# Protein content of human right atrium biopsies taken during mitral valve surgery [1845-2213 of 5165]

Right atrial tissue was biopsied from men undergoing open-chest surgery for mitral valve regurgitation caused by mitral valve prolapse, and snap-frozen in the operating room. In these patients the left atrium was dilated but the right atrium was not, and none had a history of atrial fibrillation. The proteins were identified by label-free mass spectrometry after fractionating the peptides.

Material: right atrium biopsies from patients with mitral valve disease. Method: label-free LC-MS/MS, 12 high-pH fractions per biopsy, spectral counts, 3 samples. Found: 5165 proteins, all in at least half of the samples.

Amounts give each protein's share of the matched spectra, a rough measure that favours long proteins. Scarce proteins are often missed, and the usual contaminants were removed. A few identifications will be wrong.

| symbol | description | abundance (ppm) | found in |
| --- | --- | --- | --- |
| CES2 | Cocaine esterase | 94 | 3/3 |
| MRPL9 | Large ribosomal subunit protein bL9m | 94 | 3/3 |
| MRPL45 | Large ribosomal subunit protein mL45 | 94 | 3/3 |
| TSNAX | Translin-associated protein X | 94 | 3/3 |
| EIF1 | Eukaryotic translation initiation factor 1 | 94 | 3/3 |
| NDUFB11 | NADH dehydrogenase [ubiquinone] 1 beta subcomplex subunit 11, mitochondrial | 94 | 3/3 |
| CMC4 | Cx9C motif-containing protein 4 | 94 | 3/3 |
| CHCHD6 | MICOS complex subunit MIC25 | 94 | 3/3 |
| RCSD1 | CapZ-interacting protein | 94 | 3/3 |
| DCTN4 | Dynactin subunit 4 | 94 | 3/3 |
| MTRES1 | Mitochondrial transcription rescue factor 1 | 94 | 3/3 |
| PRPF8 | Pre-mRNA-processing-splicing factor 8 | 94 | 3/3 |
| IPO7 | Importin-7 | 94 | 3/3 |
| MRPS23 | Small ribosomal subunit protein mS23 | 94 | 3/3 |
| AIP | AH receptor-interacting protein | 94 | 3/3 |
| TNS3 | Tensin-3 | 94 | 3/3 |
| KANK1 | KN motif and ankyrin repeat domain-containing protein 1 | 93 | 3/3 |
| BOLA3 | BolA-like protein 3 | 93 | 3/3 |
| HCFC1 | Host cell factor 1 | 93 | 3/3 |
| NDUFA1 | NADH dehydrogenase [ubiquinone] 1 alpha subcomplex subunit 1 | 93 | 3/3 |
| PSMB6 | Proteasome subunit beta type-6 | 93 | 3/3 |
| POLR2B | DNA-directed RNA polymerase II subunit RPB2 | 93 | 3/3 |
| HCCS | Holocytochrome c-type synthase | 93 | 3/3 |
| COX7A1 | Cytochrome c oxidase subunit 7A1, mitochondrial | 93 | 3/3 |
| PREB | Guanine nucleotide-exchange factor SEC12 | 93 | 3/3 |
| NME1 | Nucleoside diphosphate kinase A | 93 | 3/3 |
| STK24 | Serine/threonine-protein kinase 24 | 93 | 3/3 |
| NLRX1 | NLR family member X1 | 93 | 3/3 |
| NEDD8 | Ubiquitin-like protein NEDD8 | 93 | 3/3 |
| ACBD3 | Golgi resident protein GCP60 | 93 | 3/3 |
| PTPN23 | Tyrosine-protein phosphatase non-receptor type 23 | 92 | 3/3 |
| ARF1 | ADP-ribosylation factor 1 | 92 | 3/3 |
| TOR1AIP1 | Torsin-1A-interacting protein 1 | 92 | 3/3 |
| MRPL46 | Large ribosomal subunit protein mL46 | 92 | 3/3 |
| UBR3 | E3 ubiquitin-protein ligase UBR3 | 92 | 3/3 |
| COBL | Protein cordon-bleu | 92 | 3/3 |
| NCEH1 | Neutral cholesterol ester hydrolase 1 | 92 | 3/3 |
| EPB41 | Protein 4.1 | 92 | 3/3 |
| CIRBP | Cold-inducible RNA-binding protein | 92 | 3/3 |
| NUTF2 | Nuclear transport factor 2 | 91 | 3/3 |
| OPA3 | Optic atrophy 3 protein | 91 | 3/3 |
| UBXN6 | UBX domain-containing protein 6 | 91 | 3/3 |
| DDX42 | ATP-dependent RNA helicase DDX42 | 91 | 3/3 |
| DCTN3 | Dynactin subunit 3 | 91 | 3/3 |
| AEBP1 | Adipocyte enhancer-binding protein 1 | 91 | 3/3 |
| HDHD3 | Haloacid dehalogenase-like hydrolase domain-containing protein 3 | 91 | 3/3 |
| SF3B2 | Splicing factor 3B subunit 2 | 91 | 3/3 |
| CST3 | Cystatin-C | 91 | 3/3 |
| ARL6IP5 | PRA1 family protein 3 | 91 | 3/3 |
| TECRL | Trans-2,3-enoyl-CoA reductase-like | 91 | 3/3 |
| MAPRE3 | Microtubule-associated protein RP/EB family member 3 | 91 | 3/3 |
| ENSA | Alpha-endosulfine | 91 | 3/3 |
| PRKRA | Interferon-inducible double-stranded RNA-dependent protein kinase activator A | 91 | 3/3 |
| NT5E | 5'-nucleotidase | 91 | 3/3 |
| CLCC1 | Chloride channel CLIC-like protein 1 | 91 | 3/3 |
| CBR3 | Carbonyl reductase [NADPH] 3 | 91 | 3/3 |
| RPA2 | Replication protein A 32 kDa subunit | 91 | 3/3 |
| AHSA1 | Activator of 90 kDa heat shock protein ATPase homolog 1 | 91 | 3/3 |
| HSPA12B | Heat shock 70 kDa protein 12B | 91 | 3/3 |
| SLC25A1 | Tricarboxylate transport protein, mitochondrial | 91 | 3/3 |
| MMAA | Methylmalonic aciduria type A protein, mitochondrial | 91 | 3/3 |
| FHOD3 | FH1/FH2 domain-containing protein 3 | 90 | 3/3 |
| MAP1S | Microtubule-associated protein 1S | 90 | 3/3 |
| PRRC2C | Protein PRRC2C | 90 | 3/3 |
| MRPL1 | Large ribosomal subunit protein uL1m | 90 | 3/3 |
| UBE2O | (E3-independent) E2 ubiquitin-conjugating enzyme | 90 | 3/3 |
| SNX9 | Sorting nexin-9 | 90 | 3/3 |
| SKIC3 | Superkiller complex protein 3 | 90 | 3/3 |
| SF3A3 | Splicing factor 3A subunit 3 | 90 | 3/3 |
| PRKAB2 | 5'-AMP-activated protein kinase subunit beta-2 | 90 | 3/3 |
| RAB6A | Ras-related protein Rab-6A | 90 | 3/3 |
| USP28 | Ubiquitin carboxyl-terminal hydrolase 28 | 90 | 3/3 |
| MRC2 | C-type mannose receptor 2 | 90 | 3/3 |
| HINT3 | Adenosine 5'-monophosphoramidase HINT3 | 90 | 3/3 |
| IGHV3-15 | Immunoglobulin heavy variable 3-15 | 89 | 3/3 |
| MPC1 | Mitochondrial pyruvate carrier 1 | 89 | 3/3 |
| CUL2 | Cullin-2 | 89 | 3/3 |
| GFER | FAD-linked sulfhydryl oxidase ALR | 89 | 3/3 |
| GGCT | Gamma-glutamylcyclotransferase | 89 | 3/3 |
| ARPC5L | Actin-related protein 2/3 complex subunit 5-like protein | 89 | 3/3 |
| ACSS2 | Acetyl-coenzyme A synthetase, cytoplasmic | 89 | 3/3 |
| CPPED1 | Serine/threonine-protein phosphatase CPPED1 | 89 | 3/3 |
| HSPA4L | Heat shock 70 kDa protein 4L | 89 | 3/3 |
| TOLLIP | Toll-interacting protein | 89 | 3/3 |
| TMOD3 | Tropomodulin-3 | 89 | 3/3 |
| GMFB | Glia maturation factor beta | 89 | 3/3 |
| COA4 | Cytochrome c oxidase assembly factor 4 homolog, mitochondrial | 89 | 3/3 |
| HDDC2 | 5'-deoxynucleotidase HDDC2 | 89 | 3/3 |
| DNAJB11 | DnaJ homolog subfamily B member 11 | 89 | 3/3 |
| NT5C3A | Cytosolic 5'-nucleotidase 3A | 89 | 3/3 |
| RBP1 | Retinol-binding protein 1 | 89 | 3/3 |
| MRPL17 | Large ribosomal subunit protein bL17m | 89 | 3/3 |
| PCNP | PEST proteolytic signal-containing nuclear protein | 89 | 3/3 |
| MFF | Mitochondrial fission factor | 89 | 3/3 |
| PLCD1 | 1-phosphatidylinositol 4,5-bisphosphate phosphodiesterase delta-1 | 88 | 3/3 |
| POGLUT3 | Protein O-glucosyltransferase 3 | 88 | 3/3 |
| EIF3K | Eukaryotic translation initiation factor 3 subunit K | 88 | 3/3 |
| MRPL19 | Large ribosomal subunit protein bL19m | 88 | 3/3 |
| HINT2 | Adenosine 5'-monophosphoramidase HINT2 | 88 | 3/3 |
| DIAPH2 | Protein diaphanous homolog 2 | 88 | 3/3 |
| NDUFAF5 | Arginine-hydroxylase NDUFAF5, mitochondrial | 88 | 3/3 |
| IAH1 | Isoamyl acetate-hydrolyzing esterase 1 homolog | 88 | 3/3 |
| RUFY1 | RUN and FYVE domain-containing protein 1 | 88 | 3/3 |
| MRPL3 | Large ribosomal subunit protein uL3m | 88 | 3/3 |
| DEK | Protein DEK | 88 | 3/3 |
| AAK1 | AP2-associated protein kinase 1 | 88 | 3/3 |
| CRADD | Death domain-containing protein CRADD | 88 | 3/3 |
| FSD2 | Fibronectin type III and SPRY domain-containing protein 2 | 88 | 3/3 |
| PPID | Peptidyl-prolyl cis-trans isomerase D | 88 | 3/3 |
| CCDC47 | PAT complex subunit CCDC47 | 88 | 3/3 |
| ACSL3 | Fatty acid CoA ligase Acsl3 | 88 | 3/3 |
| GSK3B | Glycogen synthase kinase-3 beta | 88 | 3/3 |
| CPB2 | Carboxypeptidase B2 | 88 | 3/3 |
| MTR | Methionine synthase | 88 | 3/3 |
| ACSF3 | Malonate--CoA ligase ACSF3, mitochondrial | 88 | 3/3 |
| GNG11 | Guanine nucleotide-binding protein G(I)/G(S)/G(O) subunit gamma-11 | 87 | 3/3 |
| ENDOG | Endonuclease G, mitochondrial | 87 | 3/3 |
| SEC16A | Protein transport protein Sec16A | 87 | 3/3 |
| CAB39 | Calcium-binding protein 39 | 87 | 3/3 |
| SRP9 | Signal recognition particle 9 kDa protein | 87 | 3/3 |
| WDR13 | WD repeat-containing protein 13 | 87 | 3/3 |
| DENR | Density-regulated protein | 87 | 3/3 |
| SUMO2 | Small ubiquitin-related modifier 2 | 87 | 3/3 |
| MSRB3 | Methionine-R-sulfoxide reductase B3 | 87 | 3/3 |
| CLEC3B | Tetranectin | 87 | 3/3 |
| RABEP2 | Rab GTPase-binding effector protein 2 | 87 | 3/3 |
| BCKDHB | 2-oxoisovalerate dehydrogenase subunit beta, mitochondrial | 86 | 3/3 |
| PC | Pyruvate carboxylase, mitochondrial | 86 | 3/3 |
| ATP5MF | ATP synthase F(0) complex subunit f, mitochondrial | 86 | 3/3 |
| TRIP11 | Thyroid receptor-interacting protein 11 | 86 | 3/3 |
| NT5C1A | Cytosolic 5'-nucleotidase 1A | 86 | 3/3 |
| AFG1L | AFG1-like ATPase | 86 | 3/3 |
| ATP6V0A1 | V-type proton ATPase 116 kDa subunit a 1 | 86 | 3/3 |
| CHORDC1 | Cysteine and histidine-rich domain-containing protein 1 | 86 | 3/3 |
| CDV3 | Protein CDV3 homolog | 86 | 3/3 |
| NMNAT3 | Nicotinamide/nicotinic acid mononucleotide adenylyltransferase 3 | 86 | 3/3 |
| CSPG4 | Chondroitin sulfate proteoglycan 4 | 86 | 3/3 |
| DLG1 | Disks large homolog 1 | 86 | 3/3 |
| PPP2R5D | Serine/threonine-protein phosphatase 2A 56 kDa regulatory subunit delta isoform | 86 | 3/3 |
| TMEM143 | Transmembrane protein 143 | 86 | 3/3 |
| GABARAPL2 | Gamma-aminobutyric acid receptor-associated protein-like 2 | 86 | 3/3 |
| UBXN4 | UBX domain-containing protein 4 | 86 | 3/3 |
| APRT | Adenine phosphoribosyltransferase | 86 | 3/3 |
| MAP2K1 | Dual specificity mitogen-activated protein kinase kinase 1 | 86 | 3/3 |
| UBE2V2 | Ubiquitin-conjugating enzyme E2 variant 2 | 86 | 3/3 |
| CAPZA1 | F-actin-capping protein subunit alpha-1 | 86 | 3/3 |
| RGS6 | Regulator of G-protein signaling 6 | 86 | 3/3 |
| STMN2 | Stathmin-2 | 86 | 3/3 |
| EXOC3 | Exocyst complex component 3 | 86 | 3/3 |
| MACROH2A1 | Core histone macro-H2A.1 | 86 | 3/3 |
| STT3B | Dolichyl-diphosphooligosaccharide--protein glycosyltransferase subunit STT3B | 86 | 3/3 |
| ARHGEF12 | Rho guanine nucleotide exchange factor 12 | 86 | 3/3 |
| HIP1 | Huntingtin-interacting protein 1 | 86 | 3/3 |
| RPA1 | Replication protein A 70 kDa DNA-binding subunit | 85 | 3/3 |
| NSDHL | Sterol-4-alpha-carboxylate 3-dehydrogenase, decarboxylating | 85 | 3/3 |
| HBG2 | Hemoglobin subunit gamma-2 | 85 | 3/3 |
| EFTUD2 | 116 kDa U5 small nuclear ribonucleoprotein component | 85 | 3/3 |
| KPNA6 | Importin subunit alpha-7 | 85 | 3/3 |
| APOL1 | Apolipoprotein L1 | 85 | 3/3 |
| TMED9 | Transmembrane emp24 domain-containing protein 9 | 85 | 3/3 |
| IGHV4-34 | Immunoglobulin heavy variable 4-34 | 85 | 3/3 |
| ARL8B | ADP-ribosylation factor-like protein 8B | 85 | 3/3 |
| GK3 | Glycerol kinase 3 | 85 | 3/3 |
| UAP1L1 | UDP-N-acetylhexosamine pyrophosphorylase-like protein 1 | 85 | 3/3 |
| VPS11 | Vacuolar protein sorting-associated protein 11 homolog | 84 | 3/3 |
| LSM4 | U6 snRNA-associated Sm-like protein LSm4 | 84 | 3/3 |
| QSOX1 | Sulfhydryl oxidase 1 | 84 | 3/3 |
| MT1X | Metallothionein-1X | 84 | 3/3 |
| MRPS21 | Small ribosomal subunit protein bS21m | 84 | 3/3 |
| FKBP8 | Peptidyl-prolyl cis-trans isomerase FKBP8 | 84 | 3/3 |
| GADD45GIP1 | Large ribosomal subunit protein mL64 | 84 | 3/3 |
| UQCC2 | Ubiquinol-cytochrome c reductase complex assembly factor 2 | 84 | 3/3 |
| RFTN1 | Raftlin | 84 | 3/3 |
| NDUFA11 | NADH dehydrogenase [ubiquinone] 1 alpha subcomplex subunit 11 | 84 | 3/3 |
| BANF1 | Barrier-to-autointegration factor | 84 | 3/3 |
| PRKAA1 | 5'-AMP-activated protein kinase catalytic subunit alpha-1 | 84 | 3/3 |
| RIC8A | Chaperone Ric-8A | 84 | 3/3 |
| LNPK | Endoplasmic reticulum junction formation protein lunapark | 84 | 3/3 |
| EMC1 | ER membrane protein complex subunit 1 | 84 | 3/3 |
| GPSM1 | G-protein-signaling modulator 1 | 84 | 3/3 |
| ADPRS | ADP-ribosylhydrolase ARH3 | 84 | 3/3 |
| NID2 | Nidogen-2 | 84 | 3/3 |
| DTYMK | Thymidylate kinase | 84 | 3/3 |
| CHMP5 | Charged multivesicular body protein 5 | 84 | 3/3 |
| ARMCX1 | Armadillo repeat-containing X-linked protein 1 | 83 | 3/3 |
| COMT | Catechol O-methyltransferase | 83 | 3/3 |
| LTF | Lactotransferrin | 83 | 3/3 |
| CYRIB | CYFIP-related Rac1 interactor B | 83 | 3/3 |
| KIF21A | Kinesin-like protein KIF21A | 83 | 3/3 |
| GFM2 | Ribosome-releasing factor 2, mitochondrial | 83 | 3/3 |
| GET3 | ATPase GET3 | 83 | 3/3 |
| HIGD1A | HIG1 domain family member 1A, mitochondrial | 83 | 3/3 |
| ETFRF1 | Electron transfer flavoprotein regulatory factor 1 | 83 | 3/3 |
| ACACB | Acetyl-CoA carboxylase 2 | 83 | 2/3 |
| FDPS | Farnesyl pyrophosphate synthase | 83 | 3/3 |
| NDRG4 | Protein NDRG4 | 83 | 3/3 |
| ITGB1BP2 | Integrin beta-1-binding protein 2 | 83 | 3/3 |
| ABR | Active breakpoint cluster region-related protein | 83 | 3/3 |
| EXOC5 | Exocyst complex component 5 | 82 | 3/3 |
| CYFIP1 | Cytoplasmic FMR1-interacting protein 1 | 82 | 3/3 |
| LANCL1 | Glutathione S-transferase LANCL1 | 82 | 3/3 |
| GNG5 | Guanine nucleotide-binding protein G(I)/G(S)/G(O) subunit gamma-5 | 82 | 3/3 |
| RBM3 | RNA-binding protein 3 | 82 | 3/3 |
| ADO | 2-aminoethanethiol dioxygenase | 82 | 3/3 |
| NUP93 | Nuclear pore complex protein Nup93 | 82 | 3/3 |
| OMA1 | Metalloendopeptidase OMA1, mitochondrial | 81 | 3/3 |
| VPS37A | Vacuolar protein sorting-associated protein 37A | 81 | 3/3 |
| NAA10 | N-alpha-acetyltransferase 10 | 81 | 3/3 |
| CD2AP | CD2-associated protein | 81 | 3/3 |
| COASY | Bifunctional coenzyme A synthase | 81 | 3/3 |
| C1orf198 | Uncharacterized protein C1orf198 | 81 | 3/3 |
| CD14 | Monocyte differentiation antigen CD14 | 81 | 3/3 |
| DNAJA1 | DnaJ homolog subfamily A member 1 | 81 | 3/3 |
| VPS29 | Vacuolar protein sorting-associated protein 29 | 81 | 3/3 |
| LRRC20 | Leucine-rich repeat-containing protein 20 | 81 | 3/3 |
| FBLIM1 | Filamin-binding LIM protein 1 | 81 | 3/3 |
| PITHD1 | PITH domain-containing protein 1 | 81 | 3/3 |
| ARHGEF7 | Rho guanine nucleotide exchange factor 7 | 81 | 3/3 |
| GOLIM4 | Golgi integral membrane protein 4 | 81 | 3/3 |
| SLC27A6 | Long-chain fatty acid transport protein 6 | 81 | 3/3 |
| ARMC1 | Armadillo repeat-containing protein 1 | 80 | 3/3 |
| PHKB | Phosphorylase b kinase regulatory subunit beta | 80 | 3/3 |
| FAH | Fumarylacetoacetase | 80 | 3/3 |
| MRPL58 | Large ribosomal subunit protein mL62 | 80 | 3/3 |
| HLA-C | HLA class I histocompatibility antigen, C alpha chain | 80 | 3/3 |
| CD34 | Hematopoietic progenitor cell antigen CD34 | 80 | 3/3 |
| PPP1R3A | Protein phosphatase 1 regulatory subunit 3A | 80 | 3/3 |
| PSPC1 | Paraspeckle component 1 | 80 | 3/3 |
| WARS2 | Tryptophan--tRNA ligase, mitochondrial | 80 | 3/3 |
| MAP2K3 | Dual specificity mitogen-activated protein kinase kinase 3 | 79 | 3/3 |
| PMVK | Phosphomevalonate kinase | 79 | 3/3 |
| BOLA2 | BolA-like protein 2 | 79 | 3/3 |
| C1R | Complement C1r subcomponent | 79 | 3/3 |
| BCKDK | Branched-chain alpha-ketoacid dehydrogenase kinase | 79 | 3/3 |
| GJA1 | Gap junction alpha-1 protein | 79 | 3/3 |
| SQSTM1 | Sequestosome-1 | 79 | 3/3 |
| RBM24 | RNA-binding protein 24 | 79 | 3/3 |
| EPN2 | Epsin-2 | 79 | 3/3 |
| CCS | Copper chaperone for superoxide dismutase | 79 | 3/3 |
| CHCHD10 | Coiled-coil-helix-coiled-coil-helix domain-containing protein 10, mitochondrial | 79 | 3/3 |
| FXN | Frataxin, mitochondrial | 79 | 3/3 |
| NUBP1 | Cytosolic Fe-S cluster assembly factor NUBP1 | 79 | 3/3 |
| STAMBP | STAM-binding protein | 79 | 3/3 |
| HMBS | Porphobilinogen deaminase | 79 | 3/3 |
| DDOST | Dolichyl-diphosphooligosaccharide--protein glycosyltransferase 48 kDa subunit | 79 | 3/3 |
| PITPNB | Phosphatidylinositol transfer protein beta isoform | 79 | 3/3 |
| MAPKAPK2 | MAP kinase-activated protein kinase 2 | 79 | 3/3 |
| MRPL44 | Large ribosomal subunit protein mL44 | 79 | 3/3 |
| CCDC90B | Coiled-coil domain-containing protein 90B, mitochondrial | 79 | 3/3 |
| RAB5B | Ras-related protein Rab-5B | 79 | 3/3 |
| IGFALS | Insulin-like growth factor-binding protein complex acid labile subunit | 79 | 3/3 |
| PTK2 | Focal adhesion kinase 1 | 78 | 3/3 |
| ANKRD2 | Ankyrin repeat domain-containing protein 2 | 78 | 3/3 |
| STAM | Signal transducing adapter molecule 1 | 78 | 3/3 |
| CKMT1A | Creatine kinase U-type, mitochondrial | 78 | 3/3 |
| RABGGTA | Geranylgeranyl transferase type-2 subunit alpha | 78 | 3/3 |
| EEFSEC | Selenocysteine-specific elongation factor | 78 | 3/3 |
| SCAMP3 | Secretory carrier-associated membrane protein 3 | 78 | 3/3 |
| VAMP3 | Vesicle-associated membrane protein 3 | 77 | 3/3 |
| VPS26A | Vacuolar protein sorting-associated protein 26A | 77 | 3/3 |
| FOLR2 | Folate receptor beta | 77 | 3/3 |
| C1S | Complement C1s subcomponent | 77 | 3/3 |
| USP10 | Ubiquitin carboxyl-terminal hydrolase 10 | 77 | 3/3 |
| SEPTIN6 | Septin-6 | 77 | 3/3 |
| HNRNPH3 | Heterogeneous nuclear ribonucleoprotein H3 | 77 | 3/3 |
| BASP1 | Brain acid soluble protein 1 | 77 | 3/3 |
| SMARCC2 | SWI/SNF complex subunit SMARCC2 | 77 | 3/3 |
| CHMP1A | Charged multivesicular body protein 1a | 77 | 3/3 |
| PDE12 | 2',5'-phosphodiesterase 12 | 77 | 3/3 |
| GCAT | 2-amino-3-ketobutyrate coenzyme A ligase, mitochondrial | 77 | 3/3 |
| P0DOX2 | Immunoglobulin alpha-2 heavy chain | 77 | 3/3 |
| TSC22D2 | TSC22 domain family protein 2 | 77 | 3/3 |
| HS1BP3 | HCLS1-binding protein 3 | 77 | 3/3 |
| NPTN | Neuroplastin | 77 | 3/3 |
| SF1 | Splicing factor 1 | 77 | 3/3 |
| DHRS11 | Dehydrogenase/reductase SDR family member 11 | 77 | 3/3 |
| ALDH16A1 | Aldehyde dehydrogenase family 16 member A1 | 77 | 3/3 |
| NUP214 | Nuclear pore complex protein Nup214 | 77 | 3/3 |
| RRAS2 | Ras-related protein R-Ras2 | 77 | 3/3 |
| MRPS11 | Small ribosomal subunit protein uS11m | 77 | 3/3 |
| TP53I3 | Quinone oxidoreductase PIG3 | 77 | 3/3 |
| SLC44A2 | Choline transporter-like protein 2 | 76 | 3/3 |
| FAM114A1 | Protein NOXP20 | 76 | 3/3 |
| GMPPB | Mannose-1-phosphate guanylyltransferase catalytic subunit beta | 76 | 3/3 |
| DCAF8 | DDB1- and CUL4-associated factor 8 | 76 | 3/3 |
| KYAT1 | Kynurenine--oxoglutarate transaminase 1 | 76 | 3/3 |
| LRRC40 | Leucine-rich repeat-containing protein 40 | 76 | 3/3 |
| SCAMP1 | Secretory carrier-associated membrane protein 1 | 76 | 3/3 |
| APOL2 | Apolipoprotein L2 | 76 | 3/3 |
| CMAS | N-acylneuraminate cytidylyltransferase | 76 | 3/3 |
| ECSIT | Evolutionarily conserved signaling intermediate in Toll pathway, mitochondrial | 76 | 3/3 |
| ABCF1 | ATP-binding cassette sub-family F member 1 | 76 | 3/3 |
| GNA13 | Guanine nucleotide-binding protein subunit alpha-13 | 76 | 3/3 |
| SRP72 | Signal recognition particle subunit SRP72 | 76 | 3/3 |
| DDX46 | Probable ATP-dependent RNA helicase DDX46 | 75 | 3/3 |
| THNSL1 | Threonine synthase-like 1 | 75 | 3/3 |
| MYCBP2 | E3 ubiquitin-protein ligase MYCBP2 | 75 | 3/3 |
| POR | NADPH--cytochrome P450 reductase | 75 | 3/3 |
| GMPS | GMP synthase [glutamine-hydrolyzing] | 75 | 3/3 |
| STRN3 | Striatin-3 | 75 | 3/3 |
| PRPF6 | Pre-mRNA-processing factor 6 | 75 | 3/3 |
| PIK3R1 | Phosphatidylinositol 3-kinase regulatory subunit alpha | 75 | 3/3 |
| HCLS1 | Hematopoietic lineage cell-specific protein | 75 | 3/3 |
| EXOC4 | Exocyst complex component 4 | 75 | 3/3 |
| DNAJC13 | DnaJ homolog subfamily C member 13 | 75 | 3/3 |
| NDUFB1 | NADH dehydrogenase [ubiquinone] 1 beta subcomplex subunit 1 | 75 | 3/3 |
| FDX1 | Adrenodoxin, mitochondrial | 75 | 3/3 |
| ERAP1 | Endoplasmic reticulum aminopeptidase 1 | 75 | 3/3 |
| LCMT1 | Leucine carboxyl methyltransferase 1 | 75 | 3/3 |
| OXA1L | Mitochondrial inner membrane protein OXA1L | 75 | 3/3 |
| NASP | Nuclear autoantigenic sperm protein | 74 | 3/3 |
| MBNL1 | Muscleblind-like protein 1 | 74 | 3/3 |
| DNAJC8 | DnaJ homolog subfamily C member 8 | 74 | 3/3 |
| NDUFAF6 | NADH dehydrogenase (ubiquinone) complex I, assembly factor 6 | 74 | 3/3 |
| MRI1 | Methylthioribose-1-phosphate isomerase | 74 | 3/3 |
| MSI2 | RNA-binding protein Musashi homolog 2 | 74 | 3/3 |
| KIF1C | Kinesin-like protein KIF1C | 74 | 3/3 |
| RPS27 | Small ribosomal subunit protein eS27 | 74 | 3/3 |
| WBP2 | WW domain-binding protein 2 | 74 | 3/3 |
| RPL37 | Large ribosomal subunit protein eL37 | 74 | 3/3 |
| GALT | Galactose-1-phosphate uridylyltransferase | 74 | 3/3 |
| TUBB4A | Tubulin beta-4A chain | 74 | 3/3 |
| MYO6 | Unconventional myosin-VI | 74 | 3/3 |
| PCNA | Proliferating cell nuclear antigen | 74 | 3/3 |
| ROMO1 | Reactive oxygen species modulator 1 | 74 | 3/3 |
| MYH13 | Myosin-13 | 74 | 3/3 |
| ATXN2L | Ataxin-2-like protein | 74 | 3/3 |
| UBE2Z | Ubiquitin-conjugating enzyme E2 Z | 74 | 3/3 |
| EIF3F | Eukaryotic translation initiation factor 3 subunit F | 74 | 3/3 |
| PIP4K2A | Phosphatidylinositol 5-phosphate 4-kinase type-2 alpha | 74 | 3/3 |
| ABLIM3 | Actin-binding LIM protein 3 | 74 | 3/3 |
| ADCY5 | Adenylate cyclase type 5 | 74 | 3/3 |
| PSMD8 | 26S proteasome non-ATPase regulatory subunit 8 | 74 | 3/3 |
| PUF60 | Poly(U)-binding-splicing factor PUF60 | 73 | 3/3 |
| PEPD | Xaa-Pro dipeptidase | 73 | 3/3 |
| TANGO2 | Transport and Golgi organization protein 2 homolog | 73 | 3/3 |
| TSFM | Elongation factor Ts, mitochondrial | 73 | 3/3 |
| VPS28 | Vacuolar protein sorting-associated protein 28 homolog | 73 | 3/3 |
| OGA | Protein O-GlcNAcase | 73 | 3/3 |
| ACAT2 | Acetyl-CoA acetyltransferase, cytosolic | 73 | 3/3 |
| KRT18 | Keratin, type I cytoskeletal 18 | 73 | 3/3 |
| HTRA2 | Serine protease HTRA2, mitochondrial | 73 | 3/3 |
| PSIP1 | PC4 and SFRS1-interacting protein | 72 | 3/3 |
| MRPL40 | Large ribosomal subunit protein mL40 | 72 | 3/3 |
| TATDN3 | Deoxyribonuclease TATDN3 | 72 | 3/3 |
| FAF1 | FAS-associated factor 1 | 72 | 3/3 |
| SCO1 | Protein SCO1 homolog, mitochondrial | 72 | 3/3 |
| PPP1R21 | Protein phosphatase 1 regulatory subunit 21 | 72 | 3/3 |
| PROB1 | Proline-rich basic protein 1 | 72 | 3/3 |
| PRMT1 | Protein arginine N-methyltransferase 1 | 72 | 3/3 |
| ABHD14B | Putative protein-lysine deacylase ABHD14B | 72 | 3/3 |
| METTL26 | Methyltransferase-like 26 | 72 | 3/3 |
| SH3BGRL3 | SH3 domain-binding glutamic acid-rich-like protein 3 | 72 | 3/3 |
| INPP1 | Inositol polyphosphate 1-phosphatase | 72 | 3/3 |
| EIF1AY | Eukaryotic translation initiation factor 1A, Y-chromosomal | 72 | 3/3 |
| HNRNPLL | Heterogeneous nuclear ribonucleoprotein L-like | 72 | 3/3 |
| PEX19 | Peroxisomal biogenesis factor 19 | 72 | 3/3 |
| SPART | Spartin | 72 | 3/3 |
| MRPL22 | Large ribosomal subunit protein uL22m | 72 | 3/3 |
| STX12 | Syntaxin-12 | 72 | 3/3 |
| EEF1E1 | Eukaryotic translation elongation factor 1 epsilon-1 | 72 | 3/3 |
| PERM1 | PGC-1 and ERR-induced regulator in muscle protein 1 | 72 | 3/3 |
| ARMCX2 | Armadillo repeat-containing X-linked protein 2 | 72 | 3/3 |
| ARPC5 | Actin-related protein 2/3 complex subunit 5 | 72 | 3/3 |
| EHBP1L1 | EH domain-binding protein 1-like protein 1 | 72 | 3/3 |
| EHHADH | Peroxisomal bifunctional enzyme | 72 | 3/3 |
| NFKB1 | Nuclear factor NF-kappa-B p105 subunit | 72 | 3/3 |
| HDAC2 | Histone deacetylase 2 | 72 | 3/3 |
| LRRFIP1 | Leucine-rich repeat flightless-interacting protein 1 | 71 | 3/3 |